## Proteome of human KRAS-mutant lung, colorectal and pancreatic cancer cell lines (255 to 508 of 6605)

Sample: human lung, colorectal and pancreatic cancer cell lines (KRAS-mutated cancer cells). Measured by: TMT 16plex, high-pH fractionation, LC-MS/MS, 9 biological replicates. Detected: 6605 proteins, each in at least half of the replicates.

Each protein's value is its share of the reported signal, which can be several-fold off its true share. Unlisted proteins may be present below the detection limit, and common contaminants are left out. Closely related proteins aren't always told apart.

ATP6V1C1 (V-type proton ATPase subunit C 1): 680 ppm; PSME1 (Proteasome activator complex subunit 1): 680 ppm; RRBP1 (Ribosome-binding protein 1): 680 ppm; OLA1 (Obg-like ATPase 1): 680 ppm; COPB2 (Coatomer subunit beta'): 670 ppm; KRT7 (KRT7 protein): 670 ppm; NUP98 (Nuclear pore complex protein Nup98-Nup96): 670 ppm; HUWE1 (E3 ubiquitin-protein ligase HUWE1): 670 ppm; DLD (Dihydrolipoyl dehydrogenase, mitochondrial): 670 ppm; PTBP1 (Polypyrimidine tract-binding protein 1): 670 ppm; TOMM40 (Mitochondrial import receptor subunit TOM40 homolog): 670 ppm; PRDX5 (Peroxiredoxin-5, mitochondrial): 660 ppm; ARCN1 (Coatomer subunit delta): 660 ppm; PSMC1 (26S proteasome regulatory subunit 4): 660 ppm; RPS19 (Small ribosomal subunit protein eS19): 660 ppm; PA2G4 (Proliferation-associated protein 2G4): 660 ppm; RPS5 (Small ribosomal subunit protein uS7): 650 ppm.
PGD (6-phosphogluconate dehydrogenase, decarboxylating): 650 ppm; PSMC2 (26S proteasome regulatory subunit 7): 650 ppm; MSH2 (DNA mismatch repair protein Msh2): 650 ppm; AK2 (Adenylate kinase 2, mitochondrial): 650 ppm; PRPF40A (Pre-mRNA-processing factor 40 homolog A): 650 ppm; ILF2 (Interleukin enhancer-binding factor 2): 650 ppm; DNAJA2 (DnaJ homolog subfamily A member 2): 650 ppm; CFL1 (Cofilin-1): 650 ppm; CARS1 (Cysteine--tRNA ligase, cytoplasmic): 640 ppm; BZW1 (eIF5-mimic protein 2): 640 ppm; ARPC2 (Actin-related protein 2/3 complex subunit 2): 640 ppm; ANXA6 (Annexin A6): 640 ppm; EEF1B2 (Elongation factor 1-beta): 640 ppm; CTNNA1 (Catenin alpha-1): 640 ppm; STMN1 (Stathmin): 640 ppm; SF3A1 (Splicing factor 3A subunit 1): 640 ppm; NUDC (Nuclear migration protein nudC): 640 ppm.
NUP205 (Nuclear pore complex protein Nup205): 630 ppm; AP2B1 (AP-2 complex subunit beta): 630 ppm; VPS35 (Vacuolar protein sorting-associated protein 35): 630 ppm; POLR2A (DNA-directed RNA polymerase II subunit RPB1): 630 ppm; PFKP (ATP-dependent 6-phosphofructokinase, platelet type): 630 ppm; NOP56 (Nucleolar protein 56): 630 ppm; SSRP1 (FACT complex subunit SSRP1): 630 ppm; CACYBP (Calcyclin-binding protein): 620 ppm; ETFB (Electron transfer flavoprotein subunit beta): 620 ppm; DDX1 (ATP-dependent RNA helicase DDX1): 620 ppm; HNRNPC (Heterogeneous nuclear ribonucleoproteins C1/C2): 620 ppm; EIF4A1 (Eukaryotic initiation factor 4A-I): 620 ppm; MCM5 (DNA replication licensing factor MCM5): 620 ppm; CS (Citrate synthase, mitochondrial): 620 ppm; SRSF1 (Serine/arginine-rich splicing factor 1): 610 ppm; EIF3L (Eukaryotic translation initiation factor 3 subunit L): 610 ppm; KIF5B (Kinesin-1 heavy chain): 610 ppm.
TPP2 (Tripeptidyl-peptidase 2): 610 ppm; PLS3 (Plastin-3): 610 ppm; PSMD1 (26S proteasome non-ATPase regulatory subunit 1): 610 ppm; SSBP1 (Single-stranded DNA-binding protein, mitochondrial): 610 ppm; RANGAP1 (Ran GTPase-activating protein 1): 600 ppm; FLII (Protein flightless-1 homolog): 600 ppm; COMT (Catechol O-methyltransferase): 600 ppm; ADAR (Double-stranded RNA-specific adenosine deaminase): 600 ppm; DCTN1 (Dynactin subunit 1): 600 ppm; SYMPK (Symplekin): 600 ppm; PUF60 (Poly(U)-binding-splicing factor PUF60): 600 ppm; RUVBL2 (RuvB-like 2): 600 ppm; PSMC4 (26S proteasome regulatory subunit 6B): 600 ppm; HCFC1 (Host cell factor 1): 600 ppm; ESYT1 (Extended synaptotagmin-1): 590 ppm; LONP1 (Lon protease homolog, mitochondrial): 590 ppm; PAK2 (Serine/threonine-protein kinase PAK 2): 590 ppm.
PSMC6 (26S proteasome regulatory subunit 10B): 590 ppm; FH (Fumarate hydratase, mitochondrial): 580 ppm; NSF (Vesicle-fusing ATPase): 580 ppm; ADSS2 (Adenylosuccinate synthetase isozyme 2): 580 ppm; PSMA1 (Proteasome subunit alpha type-1): 580 ppm; PDIA6 (Protein disulfide-isomerase A6): 580 ppm; EHD1 (EH domain-containing protein 1): 580 ppm; DNM1L (Dynamin-1-like protein): 580 ppm; PRMT1 (Protein arginine N-methyltransferase 1): 580 ppm; PSMD3 (26S proteasome non-ATPase regulatory subunit 3): 580 ppm; RPL6 (Large ribosomal subunit protein eL6): 580 ppm; G3BP1 (Ras GTPase-activating protein-binding protein 1): 580 ppm; VDAC2 (Non-selective voltage-gated ion channel VDAC2): 570 ppm; SRRT (Serrate RNA effector molecule homolog): 570 ppm; UBA2 (SUMO-activating enzyme subunit 2): 570 ppm; UGDH (UDP-glucose 6-dehydrogenase): 570 ppm; MRPL12 (Large ribosomal subunit protein bL12m): 570 ppm.
SMS (Spermine synthase): 560 ppm; CDC42 (Cell division control protein 42 homolog): 560 ppm; DDX17 (Probable ATP-dependent RNA helicase DDX17): 560 ppm; NAP1L1 (Nucleosome assembly protein 1-like 1): 560 ppm; HK2 (Hexokinase-2): 560 ppm; PSMD13 (26S proteasome non-ATPase regulatory subunit 13): 560 ppm; RPL10A (Large ribosomal subunit protein uL1): 560 ppm; SRP54 (Signal recognition particle subunit SRP54): 560 ppm; PSME3 (Proteasome activator complex subunit 3): 560 ppm; LIMA1 (LIM domain and actin-binding protein 1): 550 ppm; GLG1 (Golgi apparatus protein 1): 550 ppm; CNDP2 (Cytosolic non-specific dipeptidase): 550 ppm; ASPH (Aspartyl/asparaginyl beta-hydroxylase): 550 ppm; PPM1G (Protein phosphatase 1G): 550 ppm; UBA6 (Ubiquitin-like modifier-activating enzyme 6): 550 ppm; UTP20 (Small subunit processome component 20 homolog): 550 ppm; PSMA6 (Proteasome subunit alpha type-6): 550 ppm.
CHD4 (Chromodomain-helicase-DNA-binding protein 4): 550 ppm; HSPB1 (Heat shock protein beta-1): 550 ppm; SHMT2 (Serine hydroxymethyltransferase, mitochondrial): 550 ppm; EEF1D (Elongation factor 1-delta): 540 ppm; HNRNPUL2 (Heterogeneous nuclear ribonucleoprotein U-like protein 2): 540 ppm; ETFA (Electron transfer flavoprotein subunit alpha, mitochondrial): 540 ppm; UGP2 (UTP--glucose-1-phosphate uridylyltransferase): 540 ppm; RPS15 (Small ribosomal subunit protein uS19): 540 ppm; STOML2 (Stomatin-like protein 2, mitochondrial): 540 ppm; ALDH18A1 (Delta-1-pyrroline-5-carboxylate synthase): 540 ppm; MDH1 (Malate dehydrogenase, cytoplasmic): 540 ppm; YWHAH (14-3-3 protein eta): 540 ppm; GOLGB1 (Golgin subfamily B member 1): 540 ppm; PUM3 (Pumilio homolog 3): 540 ppm; PRRC2C (Protein PRRC2C): 530 ppm; GOT2 (Aspartate aminotransferase, mitochondrial): 530 ppm; ACO2 (Aconitate hydratase, mitochondrial): 530 ppm.
ABCF2 (ATP-binding cassette sub-family F member 2): 530 ppm; IPO7 (Importin-7): 530 ppm; IDH1 (Isocitrate dehydrogenase [NADP] cytoplasmic): 530 ppm; RPS17 (Small ribosomal subunit protein eS17): 530 ppm; UPF1 (Regulator of nonsense transcripts 1): 530 ppm; GLOD4 (Glyoxalase domain-containing protein 4): 530 ppm; USP7 (Ubiquitin carboxyl-terminal hydrolase 7): 530 ppm; SERBP1 (SERPINE1 mRNA-binding protein 1): 530 ppm; HNRNPL (Heterogeneous nuclear ribonucleoprotein L): 530 ppm; SUCLG2 (Succinate--CoA ligase [GDP-forming] subunit beta, mitochondrial): 530 ppm; COPG1 (Coatomer subunit gamma-1): 520 ppm; USP5 (Ubiquitin carboxyl-terminal hydrolase 5): 520 ppm; RAN (GTP-binding nuclear protein Ran): 520 ppm; AIFM1 (Apoptosis-inducing factor 1, mitochondrial): 520 ppm; AKR1B1 (Aldo-keto reductase family 1 member B1): 520 ppm; AP1B1 (AP-1 complex subunit beta-1): 520 ppm; MYH10 (Myosin-10): 520 ppm.
G6PD (Glucose-6-phosphate 1-dehydrogenase): 520 ppm; RPS15A (Small ribosomal subunit protein uS8): 520 ppm; RPL19 (Large ribosomal subunit protein eL19): 520 ppm; ALDH7A1 (Alpha-aminoadipic semialdehyde dehydrogenase): 520 ppm; CAPRIN1 (Caprin-1): 510 ppm; TOMM70 (Mitochondrial import receptor subunit TOM70): 510 ppm; LARP1 (La-related protein 1): 510 ppm; UTRN (Utrophin): 510 ppm; EXOSC10 (Exosome complex component 10): 510 ppm; OAT (Ornithine aminotransferase, mitochondrial): 510 ppm; S100A11 (Protein S100-A11): 510 ppm; LETM1 (Mitochondrial proton/calcium exchanger protein): 510 ppm; EIF3CL (Eukaryotic translation initiation factor 3 subunit C-like protein): 510 ppm; ECHS1 (Enoyl-CoA hydratase, mitochondrial): 510 ppm; INF2 (Inverted formin-2): 510 ppm; AP3B1 (AP-3 complex subunit beta-1): 510 ppm; ACAT2 (Acetyl-CoA acetyltransferase, cytosolic): 510 ppm.
CD2AP (CD2-associated protein): 510 ppm; CLUH (Clustered mitochondria protein homolog): 510 ppm; CSDE1 (Cold shock domain-containing protein E1): 500 ppm; BCAP31 (B-cell receptor-associated protein 31): 500 ppm; CTSD (Cathepsin D): 500 ppm; NNT (NAD(P) transhydrogenase, mitochondrial): 500 ppm; IGF2BP3 (Insulin-like growth factor 2 mRNA-binding protein 3): 500 ppm; SMCHD1 (Structural maintenance of chromosomes flexible hinge domain-containing protein 1): 500 ppm; ACTR3 (Actin-related protein 3): 500 ppm; EIF5 (Eukaryotic translation initiation factor 5): 500 ppm; PRDX2 (Peroxiredoxin-2): 500 ppm; RPS13 (Small ribosomal subunit protein uS15): 500 ppm; SERPINH1 (Serpin H1): 500 ppm; RRM1 (Ribonucleoside-diphosphate reductase large subunit): 500 ppm; ABCE1 (ATP-binding cassette sub-family E member 1): 500 ppm; NUP133 (Nuclear pore complex protein Nup133): 500 ppm; CAPN2 (Calpain-2 catalytic subunit): 500 ppm.
DNAJC13 (DnaJ homolog subfamily C member 13): 500 ppm; PSMA4 (Proteasome subunit alpha type-4): 500 ppm; RPL17 (Large ribosomal subunit protein uL22): 500 ppm; GSTO1 (Glutathione S-transferase omega-1): 490 ppm; CNOT1 (CCR4-NOT transcription complex subunit 1): 490 ppm; KHSRP (Far upstream element-binding protein 2): 490 ppm; MAT2A (S-adenosylmethionine synthase isoform type-2): 490 ppm; MARS1 (Methionine--tRNA ligase, cytoplasmic): 490 ppm; NCKAP1 (Nck-associated protein 1): 490 ppm; GEMIN5 (Gem-associated protein 5): 490 ppm; MAPRE1 (Microtubule-associated protein RP/EB family member 1): 490 ppm; CALM3 (Calmodulin-3): 490 ppm; ACAT1 (Acetyl-CoA acetyltransferase, mitochondrial): 490 ppm; GLRX3 (Glutaredoxin-3): 490 ppm; HDGF (Hepatoma-derived growth factor): 480 ppm; PABPC4 (Polyadenylate-binding protein 4): 480 ppm; NOP2 (28S rRNA (cytosine(4447)-C(5))-methyltransferase): 480 ppm.
GLO1 (Lactoylglutathione lyase): 480 ppm; RSL1D1 (Ribosomal L1 domain-containing protein 1): 480 ppm; DDX23 (Probable ATP-dependent RNA helicase DDX23): 480 ppm; DPP3 (Dipeptidyl peptidase 3): 480 ppm; USP14 (Ubiquitin carboxyl-terminal hydrolase 14): 480 ppm; ACOT9 (Acyl-coenzyme A thioesterase 9, mitochondrial): 480 ppm; PRPF6 (Pre-mRNA-processing factor 6): 480 ppm; PITRM1 (Presequence protease, mitochondrial): 480 ppm; PNPT1 (Polyribonucleotide nucleotidyltransferase 1, mitochondrial): 480 ppm; NOC2L (Nucleolar complex protein 2 homolog): 480 ppm; PMPCA (Mitochondrial-processing peptidase subunit alpha): 480 ppm; IPO4 (Importin-4): 480 ppm; DPYSL2 (Dihydropyrimidinase-related protein 2): 480 ppm; STAT3 (Signal transducer and activator of transcription 3): 470 ppm; TXNRD1 (Thioredoxin reductase 1, cytoplasmic): 470 ppm; EML4 (Echinoderm microtubule-associated protein-like 4): 470 ppm; CTTN (Src substrate cortactin): 470 ppm.
ITGA6 (Integrin alpha-6): 470 ppm; PEBP1 (Phosphatidylethanolamine-binding protein 1): 470 ppm; APEH (Acylamino-acid-releasing enzyme): 470 ppm; VBP1 (Prefoldin subunit 3): 470 ppm; AFG3L2 (Mitochondrial inner membrane m-AAA protease component AFG3L2): 470 ppm; RRP12 (RRP12-like protein): 470 ppm; SUPT5H (Transcription elongation factor SPT5): 460 ppm; UBTF (Nucleolar transcription factor 1): 460 ppm; USP15 (Ubiquitin carboxyl-terminal hydrolase 15): 460 ppm; WDR12 (Ribosome biogenesis protein WDR12): 460 ppm; RAB7A (Ras-related protein Rab-7a): 460 ppm; GET3 (ATPase GET3): 460 ppm; LASP1 (LIM and SH3 domain protein 1): 460 ppm; RPL23 (Large ribosomal subunit protein uL14): 460 ppm; NASP (Nuclear autoantigenic sperm protein): 460 ppm; RPL13A (Large ribosomal subunit protein uL13): 460 ppm; POLR1A (DNA-directed RNA polymerase I subunit RPA1): 460 ppm.
UBAP2L (Ubiquitin-associated protein 2-like): 460 ppm; HK1 (Hexokinase-1): 450 ppm; ATP5PD (ATP synthase peripheral stalk subunit d, mitochondrial): 450 ppm; TNPO1 (Transportin-1): 450 ppm; ALDH3A2 (Aldehyde dehydrogenase family 3 member A2): 450 ppm; RPL10 (Large ribosomal subunit protein uL16): 450 ppm; ITPR3 (Inositol 1,4,5-trisphosphate-gated calcium channel ITPR3): 450 ppm; DDX27 (Probable ATP-dependent RNA helicase DDX27): 450 ppm; SOD1 (Superoxide dismutase [Cu-Zn]): 450 ppm; ATP6V1A (V-type proton ATPase catalytic subunit A): 450 ppm; RPL9 (Large ribosomal subunit protein uL6): 450 ppm; EIF4A3 (Eukaryotic initiation factor 4A-III): 450 ppm; SF3A3 (Splicing factor 3A subunit 3): 450 ppm; XPO5 (Exportin-5): 440 ppm; ST13 (Hsc70-interacting protein): 440 ppm; IDE (Insulin-degrading enzyme): 440 ppm; DDX42 (ATP-dependent RNA helicase DDX42): 440 ppm.
BOP1 (Ribosome biogenesis protein BOP1): 440 ppm; RNPEP (Aminopeptidase B): 440 ppm; RBM39 (RNA-binding protein 39): 440 ppm; PSMD14 (26S proteasome non-ATPase regulatory subunit 14): 440 ppm; NT5E (5'-nucleotidase): 440 ppm; HSD17B4 (Peroxisomal multifunctional enzyme type 2): 440 ppm; SRPRB (Signal recognition particle receptor subunit beta): 440 ppm; SET (Protein SET): 440 ppm; UTP14A (U3 small nucleolar RNA-associated protein 14 homolog A): 440 ppm; PRPF3 (U4/U6 small nuclear ribonucleoprotein Prp3): 440 ppm; NUCB1 (Nucleobindin-1): 440 ppm; TBRG4 (FAST kinase domain-containing protein 4): 440 ppm; BAZ1B (Tyrosine-protein kinase BAZ1B): 440 ppm; MDN1 (Midasin): 440 ppm; DNAAF5 (Dynein axonemal assembly factor 5): 440 ppm; RPL18A (Large ribosomal subunit protein eL20): 430 ppm.